== TG 60:4 ==

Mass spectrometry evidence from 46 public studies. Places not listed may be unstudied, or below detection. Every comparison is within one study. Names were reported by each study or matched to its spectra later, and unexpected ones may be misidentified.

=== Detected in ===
- blood plasma (Homo sapiens); 7 studies
- liver (Mus musculus); 5 studies
- blood plasma (Rattus norvegicus); 3 studies
- subcutaneous adipose tissue (Homo sapiens); 2 studies
- visceral adipose tissue (Homo sapiens); 2 studies
- Huh-7 Lok cells (Homo sapiens); 2 studies
- blood serum (Homo sapiens); 2 studies
- heart (Mus musculus); 2 studies
- sciatic nerve (Mus musculus); 2 studies
- blood plasma (Mus musculus); 2 studies
- lung airways (Mus musculus); 2 studies
- liver (Rattus norvegicus); 2 studies
- adipocytes (Homo sapiens); 1 study
- Huh7 cells (Homo sapiens); 1 study
- K562 cells (Homo sapiens); 1 study
- BT-549 cells (Homo sapiens); 1 study
- liver (Homo sapiens); 1 study
- prostate (Homo sapiens); 1 study
- hepatocytes (Homo sapiens); 1 study
- stool (Homo sapiens); 1 study
- Hep3B cells (Homo sapiens); 1 study
- A549 cells (Homo sapiens); 1 study
- macrophages (Mus musculus); 1 study
- epididymal adipose tissue (Mus musculus); 1 study
- skeletal muscle (Mus musculus); 1 study
- kidney (Mus musculus); 1 study
- blood serum (Mus musculus); 1 study
- blood serum (Mus musculus with Toxoplasma gondii); 1 study
- inguinal adipose tissue (Mus musculus); 1 study
- perigonadal adipose tissue (Mus musculus); 1 study
- MC38 tumor (Mus musculus); 1 study
- visceral adipose tissue (Mus musculus); 1 study
- supraspinatus muscle (Rattus norvegicus); 1 study
- colon (Rattus norvegicus); 1 study
- intestinal neoplasm (Rattus norvegicus); 1 study
- blood serum (Rattus norvegicus); 1 study
- gastrocnemius muscle (Rattus norvegicus); 1 study
- heart (Rattus norvegicus); 1 study
- kidney (Rattus norvegicus); 1 study
- lung (Rattus norvegicus); 1 study

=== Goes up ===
- GLA-rich borage oil meal vs control fat meal, both at 2 h, in blood plasma of healthy adults in a meal-challenge crossover study: 8.4-fold (n=20)
- GLA-rich borage oil meal vs control fat meal, both at 4 h, in blood plasma of healthy adults in a meal-challenge crossover study: 7.7-fold (n=20)
- 2 h after GLA-rich meal vs fasting baseline, in blood plasma of healthy adults in a meal-challenge crossover study: 27-fold (n=22)
- 2 h after control fat meal vs fasting baseline, in blood plasma of healthy adults in a meal-challenge crossover study: 3.2-fold (n=20)
- 2 h vs 0 h after a control-fat meal, in blood plasma of healthy adult volunteers: 2.6-fold (n=20)
- 2 h vs 0 h after a gamma-linolenic acid (borage oil) meal, in blood plasma of healthy adult volunteers: 22-fold (n=22)
- 4 h vs 0 h after a gamma-linolenic acid (borage oil) meal, in blood plasma of healthy adult volunteers: 17-fold (n=22)
- gamma-linolenic acid (borage oil) meal vs control-fat meal, 2 h after the meal, in blood plasma of healthy adult volunteers: 8.5-fold (n=20)
- gamma-linolenic acid (borage oil) meal vs control-fat meal, 4 h after the meal, in blood plasma of healthy adult volunteers: 9.4-fold (n=20)
- 2 h after GLA-rich borage oil meal vs before the meal, in blood plasma of healthy adults: 17-fold (n=22)
- 4 h after GLA-rich borage oil meal vs before the meal, in blood plasma of healthy adults: 14-fold (n=22)
- GLA-rich borage oil meal vs control fat meal, both 2 h after the meal, in blood plasma of healthy adults: 7.1-fold (n=20)
- GLA-rich borage oil meal vs control fat meal, both 4 h after the meal, in blood plasma of healthy adults: 7.6-fold (n=20)
- 2 h vs 0 h after control fat meal, in blood plasma of healthy adults: 2.8-fold (n=20)
- 4 h vs 0 h after control fat meal, in blood plasma of healthy adults: 2.2-fold (n=20)
- 2 h vs 0 h after gamma-linolenic acid fat meal, in blood plasma of healthy adults: 26-fold (n=22)
- 4 h vs 0 h after gamma-linolenic acid fat meal, in blood plasma of healthy adults: 18-fold (n=22); this study has 2 more such comparisons
- 2 h vs 0 h after a gamma-linolenic acid-rich fat meal, in blood plasma of healthy adults: 13-fold (n=22)
- gamma-linolenic acid-rich fat vs control fat meal, 2 h after the meal, in blood plasma of healthy adults: 11-fold (n=20)
- gamma-linolenic acid-rich fat vs control fat meal, 4 h after the meal, in blood plasma of healthy adults: 7.5-fold (n=20)
- GLA fat meal (4 h) vs control fat meal (4 h), in blood plasma of healthy adult volunteers: 20-fold (n=20)
- 2 h after GLA fat meal vs baseline, in blood plasma of healthy adult volunteers: 90-fold (n=22)
- 4 h after GLA fat meal vs baseline, in blood plasma of healthy adult volunteers: 69-fold (n=22)
- 2 h vs 0 h after control fat meal, in blood plasma of healthy adult humans: 5.6-fold (n=20)
- 4 h vs 0 h after control fat meal, in blood plasma of healthy adult humans: 4.4-fold (n=20)
- 2 h vs 0 h after gamma-linolenic acid fat meal, in blood plasma of healthy adult humans: 39-fold (n=22)
- 4 h vs 0 h after gamma-linolenic acid fat meal, in blood plasma of healthy adult humans: 29-fold (n=22); this study has 2 more such comparisons
- GLA-rich borage oil meal vs control fat meal, 2 h after the meal, in blood plasma of healthy adults: 7.3-fold (n=20)
- GLA-rich borage oil meal vs control fat meal, 4 h after the meal, in blood plasma of healthy adults: 7.2-fold (n=20)
- 4 h after control fat meal vs before the meal, in blood plasma of healthy adults: 6.7-fold (n=20)
- 2 h after GLA-rich borage oil meal vs before the meal, in blood plasma of healthy adults: 91-fold (n=22)
- 4 h after GLA-rich borage oil meal vs before the meal, in blood plasma of healthy adults: 62-fold (n=22)
- gamma-linolenic acid (borage oil) meal vs control fat meal, both at 2 h, in blood plasma of healthy adults: 6.7-fold (n=20)
- gamma-linolenic acid (borage oil) meal vs control fat meal, both at 4 h, in blood plasma of healthy adults: 6.6-fold (n=20)
- 4 h after control fat meal vs before the meal, in blood plasma of healthy adults: 2.5-fold (n=20)
- 4 h after gamma-linolenic acid (borage oil) meal vs before the meal, in blood plasma of healthy adults: 16-fold (n=22)
- after meal vs before meal, control low-fat diet, in blood plasma of rats fed a low-fat control diet: 2.8-fold (n=10)
- after meal vs before meal, high-fat diet, in blood plasma of rats fed a high-fat diet: 1.9-fold (n=10)
- oleic acid (24 h) vs basal medium, in wild-type PNPLA3 cells, in human Hep3B cells expressing wild-type PNPLA3: 3.2-fold (n=12)
- oleic acid (24 h) vs basal medium, in PNPLA3(I148M) cells, in human Hep3B cells expressing PNPLA3(I148M): 3-fold (n=12)
- fatty acid-enriched medium vs untreated, in cultured primary human hepatocytes: 3.2-fold (n=4)
- 1000 nM methotrexate (24 h) vs vehicle, in human K562 cells: 3.8-fold (n=10)
- prostate cancer vs adjacent benign tissue, in prostate tissue from prostate cancer patients: 1.6-fold (n=48)
- 60 days after rotator cuff tear vs before tear, in left supraspinatus muscle of rats: 17-fold (n=5)

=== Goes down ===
- lauric acid-rich diet vs normal chow, both with vehicle, in plasma of female mice with experimental autoimmune encephalomyelitis: 5.6-fold (n=9)
- high-fat diet vs low-fat control diet, after meal, in blood plasma of rats fed a high-fat diet vs blood plasma of rats fed a low-fat control diet: 2-fold (n=10)
- myriocin vs no myriocin, both on trans-unsaturated high-fat diet, in blood plasma of Ldlr-/- mice fed a high-fat diet enriched in trans unsaturated fatty acids: 2.8-fold (n=10)
- repeated closed-head impacts vs sham, 4 h after, in serum of adult male and female Sprague-Dawley rats: 2.6-fold (n=11)
- obese vs lean, subcutaneous depot, in subcutaneous white adipose tissue pools from humans: 2-fold (n=3)
- obese vs lean, visceral depot, in visceral white adipose tissue pools from humans: 1.9-fold (n=3)
- high fat diet vs control diet, in visceral adipose tissue of C57BL/6 mice bearing MC38 tumors: 4.5-fold (n=5)